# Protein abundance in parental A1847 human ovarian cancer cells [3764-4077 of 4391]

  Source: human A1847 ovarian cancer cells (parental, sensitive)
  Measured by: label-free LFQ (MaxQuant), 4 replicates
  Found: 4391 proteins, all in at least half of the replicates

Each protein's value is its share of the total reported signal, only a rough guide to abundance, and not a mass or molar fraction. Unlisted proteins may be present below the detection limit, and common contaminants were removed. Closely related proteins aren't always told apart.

Serine/threonine-protein kinase Nek1 (NEK1) [Q96PY6]: 6.1 ppm; E3 ubiquitin-protein ligase RNF126 (RNF126) [Q9BV68]: 6.1 ppm; PHD finger protein 23 (PHF23) [Q9BUL5]: 6.1 ppm; Mothers against decapentaplegic homolog 5 (SMAD5/SMAD1) [Q99717]: 6.1 ppm; Thioredoxin reductase-like selenoprotein T (SELENOT) [P62341]: 6.1 ppm; Cartilage-associated protein (CRTAP) [O75718]: 6.1 ppm; mRNA-decapping enzyme 1B (DCP1B) [Q8IZD4]: 6.1 ppm; Vang-like protein 1 (VANGL1) [Q8TAA9]: 6.1 ppm; Chromodomain-helicase-DNA-binding protein 3 (CHD3) [Q12873]: 6.1 ppm; Telomerase Cajal body protein 1 (WRAP53) [Q9BUR4]: 6 ppm; Argininosuccinate lyase (ASL) [P04424]: 6 ppm; Phenylalanine--tRNA ligase, mitochondrial (FARS2) [O95363]: 6 ppm; Glutamine amidotransferase-like class 1 domain-containing protein 1 (GATD1) [Q8NB37]: 6 ppm; CCR4-NOT transcription complex subunit 4 (CNOT4) [O95628]: 6 ppm; CD70 antigen (CD70) [P32970]: 6 ppm; Casein kinase I isoform epsilon (CSNK1E) [P49674]: 6 ppm; Zinc finger and BTB domain-containing protein 7A (ZBTB7A) [O95365]: 6 ppm.
Serine/threonine-protein kinase Chk1 (CHEK1) [O14757]: 6 ppm; Pre-mRNA-processing factor 39 (PRPF39) [Q86UA1]: 6 ppm; Sperm-associated antigen 1 (SPAG1) [Q07617]: 6 ppm; GDP-fucose protein O-fucosyltransferase 4 (FUT11) [Q495W5]: 5.9 ppm; 5'-nucleotidase domain-containing protein 3 (NT5DC3) [Q86UY8]: 5.9 ppm; Transcription initiation factor TFIID subunit 10 (TAF10) [Q12962]: 5.9 ppm; Transcription initiation factor IIA subunit 1 (GTF2A1) [P52655]: 5.9 ppm; Protein FAM136A (FAM136A) [Q96C01]: 5.9 ppm; Formylglycine-generating enzyme (SUMF1) [Q8NBK3]: 5.9 ppm; Translation initiation factor IF-2, mitochondrial (MTIF2) [P46199]: 5.9 ppm; Xaa-Pro aminopeptidase 3 (XPNPEP3) [Q9NQH7]: 5.9 ppm; SH3 domain-binding protein 4 (SH3BP4) [Q9P0V3]: 5.9 ppm; Unhealthy ribosome biogenesis protein 2 homolog (URB2) [Q14146]: 5.9 ppm; Fibronectin type III and SPRY domain-containing protein 1 (FSD1) [Q9BTV5]: 5.9 ppm; G patch domain-containing protein 8 (GPATCH8) [Q9UKJ3]: 5.9 ppm; Mediator of RNA polymerase II transcription subunit 8 (MED8) [Q96G25]: 5.9 ppm; Peptidyl-prolyl cis-trans isomerase G (PPIG) [Q13427]: 5.8 ppm.
TBC1 domain family member 13 (TBC1D13) [Q9NVG8]: 5.8 ppm; Phosphatidylinositol 3-kinase regulatory subunit alpha (PIK3R1) [P27986]: 5.8 ppm; TOM1-like protein 2 (TOM1L2) [Q6ZVM7]: 5.8 ppm; Reticulophagy regulator 3 (RETREG3) [Q86VR2]: 5.8 ppm; H/ACA ribonucleoprotein complex non-core subunit NAF1 (NAF1) [Q96HR8]: 5.8 ppm; Centrosomal protein of 85 kDa (CEP85) [Q6P2H3]: 5.8 ppm; Phosphatidylinositol-3,5-bisphosphate 3-phosphatase MTMR3 (MTMR3) [Q13615]: 5.8 ppm; DIS3-like exonuclease 2 (DIS3L2) [Q8IYB7]: 5.8 ppm; SPRY domain-containing protein 4 (SPRYD4) [Q8WW59]: 5.8 ppm; Torsin-1B (TOR1B) [O14657]: 5.8 ppm; 5'-AMP-activated protein kinase subunit gamma-2 (PRKAG2) [Q9UGJ0]: 5.8 ppm; Acyl-CoA (8-3)-desaturase (FADS1) [O60427]: 5.8 ppm; Ras-related GTP-binding protein C (RRAGC/RRAGD) [Q9HB90]: 5.8 ppm; E3 ubiquitin-protein ligase HECTD3 (HECTD3) [Q5T447]: 5.8 ppm; Large ribosomal subunit protein bL19m (MRPL19) [P49406]: 5.7 ppm; Ephrin type-B receptor 2 (EPHB2) [P29323]: 5.7 ppm; Zinc finger CCCH-type antiviral protein 1-like (ZC3HAV1L) [Q96H79]: 5.7 ppm.
Mitofusin-1 (MFN1) [Q8IWA4]: 5.7 ppm; Zinc finger CCCH domain-containing protein 13 (ZC3H13) [Q5T200]: 5.7 ppm; Gem-associated protein 2 (GEMIN2) [O14893]: 5.7 ppm; Ubiquitin-like protein 3 (UBL3) [O95164]: 5.7 ppm; Phosphopantothenate--cysteine ligase (PPCS) [Q9HAB8]: 5.7 ppm; Cohesin subunit SA-2 (STAG2) [Q8N3U4]: 5.7 ppm; NGFI-A-binding protein 2 (NAB2) [Q15742]: 5.7 ppm; Ubiquitin-associated domain-containing protein 1 (UBAC1) [Q9BSL1]: 5.7 ppm; Protein phosphatase 1B (PPM1B) [O75688]: 5.6 ppm; Matrix-remodeling-associated protein 7 (MXRA7) [P84157]: 5.6 ppm; Chromosome transmission fidelity protein 18 homolog (CHTF18) [Q8WVB6]: 5.6 ppm; Carbohydrate sulfotransferase 14 (CHST14) [Q8NCH0]: 5.6 ppm; UPF0598 protein C8orf82 (C8orf82) [Q6P1X6]: 5.6 ppm; Mitochondrial glutamate carrier 1 (SLC25A22) [Q9H936]: 5.6 ppm; Stromal interaction molecule 1 (STIM1) [Q13586]: 5.6 ppm; Coiled-coil domain-containing protein 90B, mitochondrial (CCDC90B) [Q9GZT6]: 5.6 ppm; RWD domain-containing protein 4 (RWDD4) [Q6NW29]: 5.6 ppm.
Bridge-like lipid transfer protein family member 3B (BLTP3B) [A0JNW5]: 5.6 ppm; Kinesin-like protein KIF1B (KIF1B) [O60333]: 5.6 ppm; Eukaryotic translation initiation factor 1b (EIF1B) [O60739]: 5.5 ppm; Microtubule-associated protein tau (MAPT) [P10636]: 5.5 ppm; General transcription factor IIH subunit 4 (GTF2H4) [Q92759]: 5.5 ppm; 5'(3')-deoxyribonucleotidase, cytosolic type (NT5C) [Q8TCD5]: 5.5 ppm; 3-phosphoinositide-dependent protein kinase 1 (PDPK1/PDPK2P) [O15530]: 5.5 ppm; Uncharacterized protein KIAA2013 (KIAA2013) [Q8IYS2]: 5.5 ppm; 5'-3' exoribonuclease 1 (XRN1) [Q8IZH2]: 5.5 ppm; Histone-lysine N-methyltransferase SETD2 (SETD2) [Q9BYW2]: 5.5 ppm; RAC-alpha serine/threonine-protein kinase (AKT1) [P31749]: 5.5 ppm; Antiviral innate immune response receptor RIG-I (RIGI) [O95786]: 5.5 ppm; Microtubule nucleation factor SSNA1 (SSNA1) [O43805]: 5.5 ppm; Vinexin (SORBS3) [O60504]: 5.4 ppm; Splicing regulatory glutamine/lysine-rich protein 1 (SREK1) [Q8WXA9]: 5.4 ppm; E3 ubiquitin-protein ligase SH3RF1 (SH3RF1) [Q7Z6J0]: 5.4 ppm; General transcription and DNA repair factor IIH helicase/translocase subunit XPB (ERCC3) [P19447]: 5.4 ppm.
von Willebrand factor A domain-containing protein 8 (VWA8) [A3KMH1]: 5.4 ppm; Polyamine-modulated factor 1 (PMF1) [Q6P1K2]: 5.4 ppm; Nuclear receptor coactivator 4 (NCOA4) [Q13772]: 5.4 ppm; Lon protease homolog 2, peroxisomal (LONP2) [Q86WA8]: 5.4 ppm; DNA-directed RNA polymerase III subunit RPC1 (POLR3A) [O14802]: 5.3 ppm; Ubiquilin-2 (UBQLN2) [Q9UHD9]: 5.3 ppm; Chromodomain-helicase-DNA-binding protein 7 (CHD7) [Q9P2D1]: 5.3 ppm; NAD-dependent protein deacylase sirtuin-5, mitochondrial (SIRT5) [Q9NXA8]: 5.3 ppm; G patch domain-containing protein 4 (GPATCH4) [Q5T3I0]: 5.3 ppm; Transforming growth factor beta-1-induced transcript 1 protein (TGFB1I1) [O43294]: 5.3 ppm; Chronophin (PDXP) [Q96GD0]: 5.3 ppm; 52 kDa repressor of the inhibitor of the protein kinase (THAP12) [O43422]: 5.3 ppm; 4'-phosphopantetheine phosphatase (PANK4) [Q9NVE7]: 5.3 ppm; E3 ubiquitin-protein transferase MAEA (MAEA) [Q7L5Y9]: 5.3 ppm; Serine/threonine-protein phosphatase 2A regulatory subunit B'' subunit alpha (PPP2R3A) [Q06190]: 5.3 ppm; Wolframin (WFS1) [O76024]: 5.3 ppm; Integral membrane protein 2C (ITM2C) [Q9NQX7]: 5.3 ppm.
WD repeat-containing protein 55 (WDR55) [Q9H6Y2]: 5.3 ppm; Folylpolyglutamate synthase, mitochondrial (FPGS) [Q05932]: 5.3 ppm; Inositol 1,4,5-trisphosphate-gated calcium channel ITPR3 (ITPR3) [Q14573]: 5.2 ppm; Ganglioside-induced differentiation-associated protein 1 (GDAP1) [Q8TB36]: 5.2 ppm; Integrator complex subunit 4 (INTS4) [Q96HW7]: 5.2 ppm; Vacuolar protein-sorting-associated protein 25 (VPS25) [Q9BRG1]: 5.2 ppm; Sororin (CDCA5) [Q96FF9]: 5.2 ppm; RNA-binding protein 4B (RBM4B) [Q9BQ04]: 5.2 ppm; Exocyst complex component 6 (EXOC6) [Q8TAG9]: 5.2 ppm; Leucine-rich repeat and calponin homology domain-containing protein 4 (LRCH4) [O75427]: 5.2 ppm; Protein yippee-like 5 (YPEL5) [P62699]: 5.2 ppm; Protein TASOR (TASOR) [Q9UK61]: 5.2 ppm; Chromatin assembly factor 1 subunit A (CHAF1A) [Q13111]: 5.2 ppm; Ras-related protein Rab-2B (RAB2B) [Q8WUD1]: 5.2 ppm; Peptide-N(4)-(N-acetyl-beta-glucosaminyl)asparagine amidase (NGLY1) [Q96IV0]: 5.2 ppm; Sortilin (SORT1) [Q99523]: 5.2 ppm; Ubiquitin carboxyl-terminal hydrolase 28 (USP28) [Q96RU2]: 5.2 ppm.
Cell surface hyaluronidase CEMIP2 (CEMIP2) [Q9UHN6]: 5.1 ppm; A-kinase anchor protein 11 (AKAP11) [Q9UKA4]: 5.1 ppm; MICOS complex subunit MIC13 (MICOS13) [Q5XKP0]: 5.1 ppm; Oxidation resistance protein 1 (OXR1) [Q8N573]: 5.1 ppm; Proline/serine-rich coiled-coil protein 1 (PSRC1) [Q6PGN9]: 5.1 ppm; DDB1- and CUL4-associated factor 16 (DCAF16) [Q9NXF7]: 5.1 ppm; Interferon regulatory factor 2-binding protein 1 (IRF2BP1) [Q8IU81]: 5.1 ppm; Matrix metalloproteinase-14 (MMP14) [P50281]: 5.1 ppm; tRNA-splicing endonuclease subunit Sen15 (TSEN15) [Q8WW01]: 5.1 ppm; Transmembrane protein 115 (TMEM115) [Q12893]: 5.1 ppm; Probable ATP-dependent RNA helicase DDX41 (DDX41) [Q9UJV9]: 5 ppm; Katanin p80 WD40 repeat-containing subunit B1 (KATNB1) [Q9BVA0]: 5 ppm; Ras GTPase-activating protein 3 (RASA3) [Q14644]: 5 ppm; Protein kintoun (DNAAF2) [Q9NVR5]: 5 ppm; Probable arginine--tRNA ligase, mitochondrial (RARS2) [Q5T160]: 5 ppm; ATP-dependent RNA helicase DDX25 (DDX25) [Q9UHL0]: 5 ppm; Autophagy-related protein 16-1 (ATG16L1) [Q676U5]: 5 ppm.
Caskin-2 (CASKIN2) [Q8WXE0]: 5 ppm; BAG family molecular chaperone regulator 1 (BAG1) [Q99933]: 5 ppm; Ubiquitin-conjugating enzyme E2 J2 (UBE2J2) [Q8N2K1]: 5 ppm; Serine/threonine-protein phosphatase 6 regulatory subunit 2 (PPP6R2) [O75170]: 5 ppm; Disintegrin and metalloproteinase domain-containing protein 17 (ADAM17) [P78536]: 4.9 ppm; Secretory carrier-associated membrane protein 2 (SCAMP2) [O15127]: 4.9 ppm; Inhibitor of nuclear factor kappa-B kinase subunit alpha (CHUK) [O15111]: 4.9 ppm; Huntingtin-interacting protein 1 (HIP1) [O00291]: 4.9 ppm; Leukocyte receptor cluster member 1 (LENG1) [Q96BZ8]: 4.9 ppm; Dual specificity mitogen-activated protein kinase kinase 7 (MAP2K7) [O14733]: 4.9 ppm; Unconventional myosin-XVIIIa (MYO18A) [Q92614]: 4.9 ppm; Sodium bicarbonate cotransporter 3 (SLC4A7) [Q9Y6M7]: 4.9 ppm; Transcription factor JunB (JUNB) [P17275]: 4.8 ppm; Chitinase domain-containing protein 1 (CHID1) [Q9BWS9]: 4.8 ppm; Protein Smaug homolog 2 (SAMD4B) [Q5PRF9]: 4.8 ppm; Isocitrate dehydrogenase [NADP] cytoplasmic (IDH1) [O75874]: 4.8 ppm; Ubiquitin carboxyl-terminal hydrolase 1 (USP1) [O94782]: 4.8 ppm.
RNA-binding protein 38 (RBM38/RBM24) [Q9H0Z9]: 4.8 ppm; Membrane-associated tyrosine- and threonine-specific cdc2-inhibitory kinase (PKMYT1) [Q99640]: 4.8 ppm; Protein cereblon (CRBN) [Q96SW2]: 4.8 ppm; ORC ubiquitin ligase 1 (OBI1) [Q5W0B1]: 4.8 ppm; Mediator of RNA polymerase II transcription subunit 12 (MED12) [Q93074]: 4.8 ppm; Histone-lysine N-methyltransferase EZH2 (EZH2) [Q15910]: 4.8 ppm; Mitochondrial intermediate peptidase (MIPEP) [Q99797]: 4.8 ppm; NADP-dependent malic enzyme, mitochondrial (ME3) [Q16798]: 4.8 ppm; Protein phosphatase 1A (PPM1A) [P35813]: 4.8 ppm; Transcription initiation factor TFIID subunit 6 (TAF6) [P49848]: 4.8 ppm; Protein LLP homolog (LLPH) [Q9BRT6]: 4.8 ppm; Protein CASP (CUX1) [Q13948]: 4.8 ppm; Layilin (LAYN) [Q6UX15]: 4.8 ppm; Zinc finger protein 148 (ZNF148) [Q9UQR1]: 4.7 ppm; Histone PARylation factor 1 (HPF1) [Q9NWY4]: 4.7 ppm; tRNA (carboxymethyluridine(34)-5-O)-methyltransferase ALKBH8 (ALKBH8) [Q96BT7]: 4.7 ppm; Protein MON2 homolog (MON2) [Q7Z3U7]: 4.7 ppm.
UBX domain-containing protein 8 (UBXN8) [O00124]: 4.7 ppm; Exostosin-1 (EXT1) [Q16394]: 4.7 ppm; Synergin gamma (SYNRG) [Q9UMZ2]: 4.7 ppm; Rab-like protein 6 (RABL6) [Q3YEC7]: 4.7 ppm; Maleylacetoacetate isomerase (GSTZ1) [O43708]: 4.7 ppm; Trophoblast glycoprotein (TPBG) [Q13641]: 4.7 ppm; DmX-like protein 2 (DMXL2) [Q8TDJ6]: 4.7 ppm; Protein NipSnap homolog 2 (NIPSNAP2) [O75323]: 4.6 ppm; TNFAIP3-interacting protein 1 (TNIP1) [Q15025]: 4.6 ppm; Gamma-aminobutyric acid receptor-associated protein-like 2 (GABARAPL2/GABARAPL1/GABARAP) [P60520]: 4.6 ppm; Pleckstrin homology domain-containing family A member 6 (PLEKHA6) [Q9Y2H5]: 4.6 ppm; SURP and G-patch domain-containing protein 2 (SUGP2) [Q8IX01]: 4.6 ppm; Phosphatidylinositol-3,5-bisphosphate 3-phosphatase MTMR2 (MTMR2) [Q13614]: 4.6 ppm; Vacuolar ATPase assembly protein VMA22 (VMA22) [Q96NT0]: 4.6 ppm; Squalene monooxygenase (SQLE) [Q14534]: 4.6 ppm; Vacuolar protein sorting-associated protein 33B (VPS33B) [Q9H267]: 4.6 ppm; Serine racemase (SRR) [Q9GZT4]: 4.6 ppm.
Pleckstrin-2 (PLEK2) [Q9NYT0]: 4.6 ppm; HAUS augmin-like complex subunit 8 (HAUS8) [Q9BT25]: 4.6 ppm; Phospholysine phosphohistidine inorganic pyrophosphate phosphatase (LHPP) [Q9H008]: 4.6 ppm; Zinc finger protein RFP (TRIM27) [P14373]: 4.5 ppm; Zinc finger MYND domain-containing protein 11 (ZMYND11) [Q15326]: 4.5 ppm; mRNA export factor GLE1 (GLE1) [Q53GS7]: 4.5 ppm; Cytochrome b-c1 complex subunit 8 (UQCRQ) [O14949]: 4.5 ppm; CDK2-associated and cullin domain-containing protein 1 (CACUL1) [Q86Y37]: 4.5 ppm; Lysosomal acid phosphatase (ACP2) [P11117]: 4.5 ppm; Zinc finger protein 502 (ZNF502) [Q8TBZ5]: 4.5 ppm; Semaphorin-7A (SEMA7A) [O75326]: 4.5 ppm; Serine/threonine-protein kinase Nek3 (NEK3) [P51956]: 4.5 ppm; FAD-dependent oxidoreductase domain-containing protein 1 (FOXRED1) [Q96CU9]: 4.5 ppm; Microtubule-associated protein 1A (MAP1A) [P78559]: 4.5 ppm; WD repeat and coiled-coil-containing protein (WDCP) [Q9H6R7]: 4.5 ppm; Protein phosphatase PTC7 homolog (PPTC7) [Q8NI37]: 4.5 ppm; Pannexin-1 (PANX1) [Q96RD7]: 4.4 ppm.
18S rRNA aminocarboxypropyltransferase (TSR3) [Q9UJK0]: 4.4 ppm; Pseudouridylate synthase PUS7L (PUS7L) [Q9H0K6]: 4.4 ppm; Histone-lysine N-methyltransferase 2A (KMT2A) [Q03164]: 4.4 ppm; E3 ubiquitin-protein ligase DTX3L (DTX3L) [Q8TDB6]: 4.4 ppm; BSD domain-containing protein 1 (BSDC1) [Q9NW68]: 4.4 ppm; Coiled-coil domain-containing protein 32 (CCDC32) [Q9BV29]: 4.4 ppm; [Pyruvate dehydrogenase [acetyl-transferring]]-phosphatase 1, mitochondrial (PDP1) [Q9P0J1]: 4.4 ppm; RNA-binding protein PNO1 (PNO1) [Q9NRX1]: 4.3 ppm; Serine/threonine-protein phosphatase 2B catalytic subunit beta isoform (PPP3CB) [P16298]: 4.3 ppm; Zinc finger CCCH domain-containing protein 7B (ZC3H7B) [Q9UGR2]: 4.3 ppm; Large ribosomal subunit protein mL48 (MRPL48) [Q96GC5]: 4.3 ppm; DNA repair endonuclease XPF (ERCC4) [Q92889]: 4.3 ppm; Roundabout homolog 1 (ROBO1) [Q9Y6N7]: 4.3 ppm; TELO2-interacting protein 2 (TTI2) [Q6NXR4]: 4.3 ppm; 3-ketoacyl-CoA thiolase, mitochondrial (ACAA2) [P42765]: 4.3 ppm; F-box/LRR-repeat protein 12 (FBXL12) [Q9NXK8]: 4.3 ppm; RAD51-associated protein 1 (RAD51AP1) [Q96B01]: 4.3 ppm.
SWI/SNF-related matrix-associated actin-dependent regulator of chromatin subfamily D member 1 (SMARCD1) [Q96GM5]: 4.3 ppm; DNA ligase 3 (LIG3) [P49916]: 4.3 ppm; NFATC2-interacting protein (NFATC2IP) [Q8NCF5]: 4.3 ppm; Ornithine decarboxylase (ODC1) [P11926]: 4.3 ppm; Pre-mRNA-splicing factor CWC22 homolog (CWC22) [Q9HCG8]: 4.3 ppm; Eukaryotic translation initiation factor 4E transporter (EIF4ENIF1) [Q9NRA8]: 4.3 ppm; Histone H2A type 2-B (H2AC21) [Q8IUE6]: 4.3 ppm; Lysosomal acid glucosylceramidase (GBA1) [P04062]: 4.2 ppm; Nuclear autoantigen Sp-100 (SP100) [P23497]: 4.2 ppm; Ubiquinol-cytochrome c reductase complex assembly factor 4 (UQCC4) [Q4G0I0]: 4.2 ppm; Heat shock protein beta-2 (HSPB2) [Q16082]: 4.2 ppm; Putative phospholipase B-like 2 (PLBD2) [Q8NHP8]: 4.2 ppm; Bromodomain-containing protein 3 (BRD3) [Q15059]: 4.2 ppm; Methyl-CpG-binding domain protein 1 (MBD1) [Q9UIS9]: 4.2 ppm; RNA polymerase II-associated protein 1 (RPAP1) [Q9BWH6]: 4.2 ppm; Trafficking protein particle complex subunit 8 (TRAPPC8) [Q9Y2L5]: 4.2 ppm; A-kinase anchor protein 9 (AKAP9) [Q99996]: 4.2 ppm.
Transforming growth factor beta-1 proprotein (TGFB1) [P01137]: 4.2 ppm; Small ribosomal subunit protein mS33 (MRPS33) [Q9Y291]: 4.2 ppm; Alpha-1,3/1,6-mannosyltransferase ALG2 (ALG2) [Q9H553]: 4.2 ppm; Tumor necrosis factor receptor superfamily member 6 (FAS) [P25445]: 4.2 ppm; Mth938 domain-containing protein (AAMDC) [Q9H7C9]: 4.2 ppm; Enoyl-[acyl-carrier-protein] reductase, mitochondrial (MECR) [Q9BV79]: 4.1 ppm; Serine dehydratase-like (SDSL) [Q96GA7]: 4.1 ppm; Protein-lysine N-methyltransferase SMYD4 (SMYD4) [Q8IYR2]: 4.1 ppm; Elongation factor-like GTPase 1 (EFL1) [Q7Z2Z2]: 4.1 ppm; Rho GTPase-activating protein 21 (ARHGAP21) [Q5T5U3]: 4.1 ppm; Mitogen-activated protein kinase kinase kinase 7 (MAP3K7) [O43318]: 4.1 ppm; Surfeit locus protein 1 (SURF1) [Q15526]: 4.1 ppm; Serine/threonine-protein kinase Nek6 (NEK6/NEK7) [Q9HC98]: 4.1 ppm; Transcription factor Gibbin (AHDC1) [Q5TGY3]: 4.1 ppm; Erythroid differentiation-related factor 1 (EDRF1) [Q3B7T1]: 4.1 ppm; Coiled-coil domain-containing protein 158 (CCDC158) [Q5M9N0]: 4.1 ppm; Serine/threonine-protein kinase SMG1 (SMG1) [Q96Q15]: 4.1 ppm.
mRNA (2'-O-methyladenosine-N(6)-)-methyltransferase (PCIF1) [Q9H4Z3]: 4 ppm; GATOR2 complex protein MIOS (MIOS) [Q9NXC5]: 4 ppm; CDKN2A-interacting protein (CDKN2AIP) [Q9NXV6]: 4 ppm; Vacuolar protein sorting-associated protein 45 (VPS45) [Q9NRW7]: 4 ppm; Prenylcysteine oxidase 1 (PCYOX1) [Q9UHG3]: 4 ppm; Kinesin-like protein KIF3B (KIF3B/KIF3C) [O15066]: 4 ppm; Guanine nucleotide-binding protein subunit beta-4 (GNB4) [Q9HAV0]: 4 ppm; NADH dehydrogenase [ubiquinone] 1 beta subcomplex subunit 8, mitochondrial (NDUFB8) [O95169]: 4 ppm; ATP-binding cassette sub-family C member 4 (ABCC4) [O15439]: 4 ppm; Spermatogenesis-associated protein 20 (SPATA20) [Q8TB22]: 4 ppm; Protein lin-9 homolog (LIN9) [Q5TKA1]: 4 ppm; EPM2A-interacting protein 1 (EPM2AIP1) [Q7L775]: 4 ppm; Bcl-2 homologous antagonist/killer (BAK1) [Q16611]: 4 ppm; Kelch-like protein 7 (KLHL7) [Q8IXQ5]: 4 ppm; Diphosphoinositol polyphosphate phosphohydrolase 2 (NUDT4/NUDT4B) [Q9NZJ9]: 4 ppm; Cytotoxic granule associated RNA binding protein TIA1 (TIA1) [P31483]: 4 ppm; Probable ATP-dependent RNA helicase DDX49 (DDX49) [Q9Y6V7]: 3.9 ppm.
WD repeat-containing protein 13 (WDR13) [Q9H1Z4]: 3.9 ppm; Dimethyladenosine transferase 1, mitochondrial (TFB1M) [Q8WVM0]: 3.9 ppm; Calmodulin-regulated spectrin-associated protein 1 (CAMSAP1) [Q5T5Y3]: 3.9 ppm; tRNA wybutosine-synthesizing protein 4 (LCMT2) [O60294]: 3.9 ppm; Phosphatidylinositol N-acetylglucosaminyltransferase subunit Q (PIGQ) [Q9BRB3]: 3.9 ppm; Bax inhibitor 1 (TMBIM6) [P55061]: 3.9 ppm; Ubiquitin-conjugating enzyme E2 variant 3 (UEVLD) [Q8IX04]: 3.8 ppm; Rab5 GDP/GTP exchange factor (RABGEF1) [Q9UJ41]: 3.8 ppm; Serum response factor-binding protein 1 (SRFBP1) [Q8NEF9]: 3.8 ppm; Lysine-rich nucleolar protein 1 (KNOP1) [Q1ED39]: 3.8 ppm; Calcium uptake protein 1, mitochondrial (MICU1) [Q9BPX6]: 3.8 ppm; Complex I assembly factor TMEM126B, mitochondrial (TMEM126B) [Q8IUX1]: 3.8 ppm; eIF-2-alpha kinase GCN2 (EIF2AK4) [Q9P2K8]: 3.8 ppm; Signal peptidase complex catalytic subunit SEC11C (SEC11C) [Q9BY50]: 3.8 ppm; 5-oxoprolinase (OPLAH) [O14841]: 3.8 ppm; Charged multivesicular body protein 2b (CHMP2B) [Q9UQN3]: 3.8 ppm; Cdc42 effector protein 3 (CDC42EP3) [Q9UKI2]: 3.8 ppm.
Splicing factor Cactin (CACTIN) [Q8WUQ7]: 3.8 ppm; Protein FAM118B (FAM118B) [Q9BPY3]: 3.8 ppm; Signal transducer and activator of transcription 5B (STAT5B) [P51692]: 3.8 ppm; B-cell CLL/lymphoma 9-like protein (BCL9L) [Q86UU0]: 3.8 ppm; UBAP1-MVB12-associated (UMA)-domain containing protein 1 (UMAD1) [C9J7I0]: 3.8 ppm; U5 small nuclear ribonucleoprotein TSSC4 (TSSC4) [Q9Y5U2]: 3.7 ppm; General transcription factor IIH subunit 1 (GTF2H1) [P32780]: 3.7 ppm; Fanconi anemia group D2 protein (FANCD2) [Q9BXW9]: 3.7 ppm; Coronin-1A (CORO1A) [P31146]: 3.7 ppm; Beta-parvin (PARVB) [Q9HBI1]: 3.7 ppm; Amyloid beta precursor protein binding family B member 2 (APBB2) [Q92870]: 3.7 ppm; Spectrin beta chain, non-erythrocytic 2 (SPTBN2) [O15020]: 3.7 ppm; GPN-loop GTPase 3 (GPN3) [Q9UHW5]: 3.7 ppm; CDK5 regulatory subunit-associated protein 2 (CDK5RAP2) [Q96SN8]: 3.7 ppm; Unconventional myosin-X (MYO10) [Q9HD67]: 3.7 ppm; RB1-inducible coiled-coil protein 1 (RB1CC1) [Q8TDY2]: 3.7 ppm; Rab-like protein 3 (RABL3) [Q5HYI8]: 3.7 ppm.
Ubiquitin carboxyl-terminal hydrolase 34 (USP34) [Q70CQ2]: 3.6 ppm; HMG domain-containing protein 4 (HMGXB4) [Q9UGU5]: 3.6 ppm; Mitochondrial fission regulator 1-like (MTFR1L) [Q9H019]: 3.6 ppm; DnaJ homolog subfamily C member 10 (DNAJC10) [Q8IXB1]: 3.6 ppm; RNA binding motif protein, X-linked-like-1 (RBMXL1) [Q96E39]: 3.6 ppm; Microtubule cross-linking factor 1 (MTCL1) [Q9Y4B5]: 3.6 ppm; Transcription factor AP-4 (TFAP4) [Q01664]: 3.6 ppm; Ribosome assembly protein METTL17, mitochondrial (METTL17) [Q9H7H0]: 3.6 ppm.